**Chlamydomonas reinhardtii CHLRE_11g481500v5 (Uncharacterized protein)**

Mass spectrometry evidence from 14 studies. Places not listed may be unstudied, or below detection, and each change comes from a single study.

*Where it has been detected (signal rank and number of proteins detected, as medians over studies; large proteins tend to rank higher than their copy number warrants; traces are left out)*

* cultured cells | #740 of 2600 (12 studies, middle half 660 to 810)

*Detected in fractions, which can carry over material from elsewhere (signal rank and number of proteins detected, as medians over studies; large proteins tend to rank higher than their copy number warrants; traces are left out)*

* cultured cells, membranes | #290 of 1800 (1 study)

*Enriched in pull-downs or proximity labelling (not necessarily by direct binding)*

* uL5c-HA pull-down vs untagged control, both after 15 min at 40 °C, in anti-HA pull-downs of plastid ribosomes (uL5c-HA) from Chlamydomonas reinhardtii CC-1690 cells vs anti-HA pull-downs from Chlamydomonas reinhardtii CC-1690 cells without HA-tagged protein: 16× (n=3)
* uL5c-HA pull-down vs untagged control, both after 180 min at 40 °C, in anti-HA pull-downs of plastid ribosomes (uL5c-HA) from Chlamydomonas reinhardtii CC-1690 cells vs anti-HA pull-downs from Chlamydomonas reinhardtii CC-1690 cells without HA-tagged protein: 44× (n=3)